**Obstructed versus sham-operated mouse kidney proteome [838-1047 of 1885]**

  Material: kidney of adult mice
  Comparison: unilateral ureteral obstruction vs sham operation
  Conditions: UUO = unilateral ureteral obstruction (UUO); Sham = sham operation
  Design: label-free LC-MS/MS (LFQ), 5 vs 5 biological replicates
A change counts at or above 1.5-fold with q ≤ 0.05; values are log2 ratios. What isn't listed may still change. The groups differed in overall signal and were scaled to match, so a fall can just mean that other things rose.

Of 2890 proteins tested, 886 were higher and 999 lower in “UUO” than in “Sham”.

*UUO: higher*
SUMO-activating enzyme subunit 2 (Uba2): +2.0; Myosin-10 (Myh10): +2.0; Calcium/calmodulin-dependent protein kinase type II subunit delta (Camk2d): +2.0; U2 small nuclear ribonucleoprotein A' (Snrpa1): +2.0; Splicing factor 3B subunit 3 (Sf3b3): +2.0; Prosaposin (Psap): +2.0; ADP-ribosylhydrolase ARH1 (Adprh): +2.0; Choline transporter-like protein 2 (Slc44a2): +2.0; Proteasome activator complex subunit 1 (Psme1): +2.0; Growth factor receptor-bound protein 2 (Grb2): +2.0; Alpha-crystallin B chain (Cryab): +2.0; Myotrophin (Mtpn): +2.0; Ig kappa chain V-II region 26-10 (Igkv1-110): +2.0; CTP synthase 1 (Ctps1): +2.0; Fibrinogen beta chain (Fgb): +2.0; Lysosomal acid lipase/cholesteryl ester hydrolase (Lipa): +2.0; Cystatin-B (Cstb): +1.9; Nuclear mitotic apparatus protein 1 (Numa1): +1.9; UV excision repair protein RAD23 homolog B (Rad23b): +1.9; Threonine--tRNA ligase 1, cytoplasmic (Tars1): +1.9; Heterogeneous nuclear ribonucleoprotein A1 (Hnrnpa1): +1.9; Histone H1.3 (H1-3): +1.9; Four and a half LIM domains protein 3 (Fhl3): +1.9; Actin-like protein 6A (Actl6a): +1.9; Microtubule-associated protein RP/EB family member 1 (Mapre1): +1.9; Kininogen-1 (Kng1): +1.9.
Collagen alpha-2(VI) chain (Col6a2): +1.9; Calpain-2 catalytic subunit (Capn2): +1.9; SWI/SNF complex subunit SMARCC2 (Smarcc2): +1.9; C-terminal-binding protein 1 (Ctbp1): +1.8; Far upstream element-binding protein 1 (Fubp1): +1.8; Glycogen phosphorylase, brain form (Pygb): +1.8; Core histone macro-H2A.2 (Macroh2a2): +1.8; Transgelin-2 (Tagln2): +1.8; Glutathione S-transferase A4 (Gsta4): +1.8; Vitamin D-binding protein (Gc): +1.8; Collagen alpha-3(VI) chain (Col6a3): +1.8; Microtubule-actin cross-linking factor 1, isoforms 1/2/3/4 (Macf1): +1.8; Lamin-B1 (Lmnb1): +1.8; Translin-associated protein X (Tsnax): +1.8; Stromal cell-derived factor 2-like protein 1 (Sdf2l1): +1.8; RNA-binding protein 39 (Rbm39): +1.8; Actin, alpha cardiac muscle 1 (Actc1/Acta1): +1.8; PC4 and SFRS1-interacting protein (Psip1): +1.8; ATP-dependent RNA helicase DHX15 (Dhx15): +1.8; Apoptotic chromatin condensation inducer in the nucleus (Acin1): +1.8; Myosin-9 (Myh9): +1.8; Mitotic checkpoint protein BUB3 (Bub3): +1.8; Tropomyosin 2, beta (Tpm2): +1.8; Hemopexin (Hpx): +1.8; Annexin A5 (Anxa5): +1.8; Putative phospholipase B-like 2 (Plbd2): +1.8.
Carboxypeptidase M (Cpm): +1.8; Endoglin (Eng): +1.8; Poly(U)-binding-splicing factor PUF60 (Puf60): +1.8; Fibrinogen alpha chain (Fga): +1.7; RNA-binding protein with serine-rich domain 1 (Rnps1): +1.7; Tumor protein D54 (Tpd52l2): +1.7; Prelamin-A/C (Lmna): +1.7; Ferritin light chain 1 (Ftl1): +1.7; Heparin cofactor 2 (Serpind1): +1.7; Collagen alpha-1(VI) chain (Col6a1): +1.7; Ran GTPase-activating protein 1 (Rangap1): +1.7; Acidic leucine-rich nuclear phosphoprotein 32 family member B (Anp32b): +1.7; Glucose-6-phosphate 1-dehydrogenase X (G6pdx): +1.7; Complement component C8 gamma chain (C8g): +1.7; Chromobox protein homolog 1 (Cbx1): +1.7; Bifunctional purine biosynthesis protein ATIC (Atic): +1.7; Non-histone chromosomal protein HMG-17 (Hmgn2): +1.7; Exportin-1 (Xpo1): +1.7; Cleavage and polyadenylation specificity factor subunit 5 (Nudt21): +1.7; Tubulin beta-5 chain (Tubb5): +1.7; Type 1 phosphatidylinositol 4,5-bisphosphate 4-phosphatase (Pip4p1): +1.7; 5'-AMP-activated protein kinase catalytic subunit alpha-1 (Prkaa1): +1.7; Dihydropyrimidinase-related protein 2 (Dpysl2): +1.7; Protein kinase C delta type (Prkcd): +1.7; Alpha-2-HS-glycoprotein (Ahsg): +1.7; Tyrosine-protein phosphatase non-receptor type 11 (Ptpn11): +1.7.
Copine-3 (Cpne3): +1.7; Chromodomain-helicase-DNA-binding protein 2 (Chd2): +1.7; Serine/arginine-rich splicing factor 3 (Srsf3): +1.6; Myb-binding protein 1A (Mybbp1a): +1.6; Fibrinogen gamma chain (Fgg): +1.6; Ras GTPase-activating-like protein IQGAP1 (Iqgap1): +1.6; Renin-1 (Ren1): +1.6; Translin (Tsn): +1.6; Bone marrow stromal antigen 2 (Bst2): +1.6; Sodium/potassium-transporting ATPase subunit beta-3 (Atp1b3): +1.6; Switch-associated protein 70 (Swap70): +1.6; GDH/6PGL endoplasmic bifunctional protein (H6pd): +1.6; U1 small nuclear ribonucleoprotein 70 kDa (Snrnp70): +1.6; Ig kappa chain V-III region PC 2154 (Igkv3-7): +1.6; Adenine phosphoribosyltransferase (Aprt): +1.6; High mobility group protein B3 (Hmgb3): +1.6; Serrate RNA effector molecule homolog (Srrt): +1.6; Myosin, light chain 12A, regulatory, non-sarcomeric (Myl12a): +1.6; Ataxin-10 (Atxn10): +1.6; Heme-binding protein 1 (Hebp1): +1.6; Fatty acid-binding protein 5 (Fabp5): +1.6; Rho GTPase-activating protein 17 (Arhgap17): +1.6; Immunoglobulin heavy constant gamma 2B (Ighg2b): +1.6; Septin-5 (Septin5): +1.6; Secreted frizzled-related protein 1 (Sfrp1): +1.6; RNA-binding protein FUS (Fus): +1.5.
Ubiquilin-2 (Ubqln2): +1.5.

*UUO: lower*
Ester hydrolase C11orf54 homolog (Q91V76): -2.5; Isochorismatase domain-containing protein 2A (Isoc2a): -2.5; 3-ketoacyl-CoA thiolase B, peroxisomal (Acaa1b): -2.5; Bifunctional epoxide hydrolase 2 (Ephx2): -2.5; Isoamyl acetate-hydrolyzing esterase 1 homolog (Iah1): -2.5; Inorganic pyrophosphatase 2, mitochondrial (Ppa2): -2.5; 3-mercaptopyruvate sulfurtransferase (Mpst): -2.5; Endoribonuclease LACTB2 (Lactb2): -2.5; Amino acid transporter heavy chain SLC3A2 (Slc3a2): -2.5; V-type proton ATPase subunit C 1 (Atp6v1c1): -2.5; Leucine-rich PPR motif-containing protein, mitochondrial (Lrpprc): -2.5; Serine hydroxymethyltransferase, mitochondrial (Shmt2): -2.5; Short-chain specific acyl-CoA dehydrogenase, mitochondrial (Acads): -2.5; D-amino-acid oxidase (Dao): -2.5; NADH dehydrogenase [ubiquinone] iron-sulfur protein 7, mitochondrial (Ndufs7): -2.5; NADP-dependent malic enzyme (Me1): -2.5; Aflatoxin B1 aldehyde reductase member 2 (Akr7a2): -2.5; Alpha-ketoglutarate dehydrogenase component 4 (Kgd4): -2.5; ATP-dependent Clp protease proteolytic subunit, mitochondrial (Clpp): -2.4; Nicotinate-nucleotide pyrophosphorylase [carboxylating] (Qprt): -2.4; Cytochrome c, somatic (Cycs): -2.4; Acyl-coenzyme A thioesterase THEM4 (Them4): -2.4; Succinate dehydrogenase cytochrome b560 subunit, mitochondrial (Sdhc): -2.4; UTP--glucose-1-phosphate uridylyltransferase (Ugp2): -2.4; Fructose-bisphosphate aldolase B (Aldob): -2.4; Chloride intracellular channel protein 5 (Clic5): -2.4; Kynurenine--oxoglutarate transaminase 3 (Kyat3): -2.4; Ferrochelatase, mitochondrial (Fech): -2.4.
NADH-ubiquinone oxidoreductase chain 5 (Mtnd5): -2.4; Methyltransferase like 7A2 (Tmt1a2): -2.4; Propionyl-CoA carboxylase beta chain, mitochondrial (Pccb): -2.4; 4-trimethylaminobutyraldehyde dehydrogenase (Aldh9a1): -2.4; OCIA domain-containing protein 1 (Ociad1): -2.4; Alkyldihydroxyacetonephosphate synthase, peroxisomal (Agps): -2.3; Acyl-coenzyme A thioesterase 2, mitochondrial (Acot2): -2.3; NADH dehydrogenase [ubiquinone] 1 alpha subcomplex subunit 11 (Ndufa11): -2.3; Mitochondrial import inner membrane translocase subunit Tim17-A (Timm17a): -2.3; NADH dehydrogenase [ubiquinone] 1 alpha subcomplex subunit 6 (Ndufa6): -2.3; Lambda-crystallin homolog (Cryl1): -2.3; Mitochondrial proton/calcium exchanger protein (Letm1): -2.3; Methanethiol oxidase (Selenbp1/Selenbp2): -2.3; Peroxisomal sarcosine oxidase (Pipox): -2.3; Succinate--CoA ligase [GDP-forming] subunit beta, mitochondrial (Suclg2): -2.3; Solute carrier family 35 (UDP-N-acetylglucosamine (UDP-GlcNAc) transporter), member 3 (Slc35a3): -2.3; Protein PALS2 (Pals2): -2.3; NADH dehydrogenase [ubiquinone] 1 beta subcomplex subunit 7 (Ndufb7): -2.3; NADH dehydrogenase [ubiquinone] 1 alpha subcomplex subunit 7 (Ndufa7): -2.3; ATP-binding cassette sub-family D member 3 (Abcd3): -2.3; Transferrin receptor protein 1 (Tfrc): -2.3; Electron transfer flavoprotein subunit alpha, mitochondrial (Etfa): -2.3; Acyl-coenzyme A thioesterase 13 (Acot13): -2.3; Potassium-transporting ATPase alpha chain 2 (Atp12a): -2.3; Cytochrome b-c1 complex subunit 9 (Uqcr10): -2.3; Solute carrier family 22 member 2 (Slc22a2): -2.3; Sterol-4-alpha-carboxylate 3-dehydrogenase, decarboxylating (Nsdhl): -2.3; Succinyl-CoA:3-ketoacid coenzyme A transferase 1, mitochondrial (Oxct1): -2.3.
Cytochrome b-c1 complex subunit 7 (Uqcrb): -2.3; Tetratricopeptide repeat protein 38 (Ttc38): -2.2; Probable D-lactate dehydrogenase, mitochondrial (Ldhd): -2.2; Mitochondrial import inner membrane translocase subunit Tim13 (Timm13): -2.2; MICOS complex subunit MIC13 (Micos13): -2.2; 2-Hydroxyacid oxidase 2 (Hao2): -2.2; Cytidine deaminase (Cda): -2.2; NADH dehydrogenase [ubiquinone] 1 beta subcomplex subunit 6 (Ndufb6): -2.2; Dihydrofolate reductase (Dhfr): -2.2; Apoptosis-inducing factor 1, mitochondrial (Aifm1): -2.2; Titin (Ttn): -2.2; Fumarate hydratase, mitochondrial (Fh): -2.2; 55 kDa erythrocyte membrane protein (Mpp1): -2.2; MICOS complex subunit Mic10 (Micos10): -2.2; Hydroxyacylglutathione hydrolase, mitochondrial (Hagh): -2.2; Dihydropteridine reductase (Qdpr): -2.2; Sodium/potassium-transporting ATPase subunit alpha-1 (Atp1a1): -2.2; Cytosolic 10-formyltetrahydrofolate dehydrogenase (Aldh1l1): -2.2; Cytochrome b5 (Cyb5a): -2.2; Acyl-Coenzyme A dehydrogenase family, member 12 (Acad12): -2.2; Ammonium transporter Rh type B (Rhbg): -2.2; NADH dehydrogenase [ubiquinone] iron-sulfur protein 5 (Ndufs5): -2.2; NADH dehydrogenase [ubiquinone] 1 alpha subcomplex subunit 13 (Ndufa13): -2.2; Sideroflexin-1 (Sfxn1): -2.2; Sphingomyelin phosphodiesterase 2 (Smpd2): -2.2; Cytochrome c oxidase subunit NDUFA4 (Ndufa4): -2.2; Succinate dehydrogenase [ubiquinone] iron-sulfur subunit, mitochondrial (Sdhb): -2.2; Cytochrome c oxidase subunit 7A2, mitochondrial (Cox7a2): -2.1.
Large ribosomal subunit protein bL12m (Mrpl12): -2.1; Acyl carrier protein, mitochondrial (Ndufab1): -2.1; RNA-binding protein 47 (Rbm47): -2.1; Cytochrome b-c1 complex subunit 2, mitochondrial (Uqcrc2): -2.1; Pyruvate dehydrogenase E1 component subunit beta, mitochondrial (Pdhb): -2.1; NADH dehydrogenase [ubiquinone] flavoprotein 2, mitochondrial (Ndufv2): -2.1; Aminopeptidase N (Anpep): -2.1; NADH dehydrogenase [ubiquinone] 1 alpha subcomplex subunit 5 (Ndufa5): -2.1; Methyltransferase like 7A1 (Tmt1a): -2.1; Cytochrome c oxidase assembly factor 3 homolog, mitochondrial (Coa3): -2.1; Succinate--CoA ligase [ADP-forming] subunit beta, mitochondrial (Sucla2): -2.1; Succinate dehydrogenase [ubiquinone] flavoprotein subunit, mitochondrial (Sdha): -2.1; Isoleucine--tRNA ligase, mitochondrial (Iars2): -2.1; Methylmalonyl-CoA epimerase, mitochondrial (Mcee): -2.1; 3'(2'),5'-bisphosphate nucleotidase 1 (Bpnt1): -2.1; Peroxiredoxin-like 2A (Prxl2a): -2.1; Aconitate hydratase, mitochondrial (Aco2): -2.1; Superoxide dismutase [Mn], mitochondrial (Sod2): -2.1; Ketimine reductase mu-crystallin (Crym): -2.1; Delta(3,5)-Delta(2,4)-dienoyl-CoA isomerase, mitochondrial (Ech1): -2.1; Enoyl-CoA hydratase, mitochondrial (Echs1): -2.1.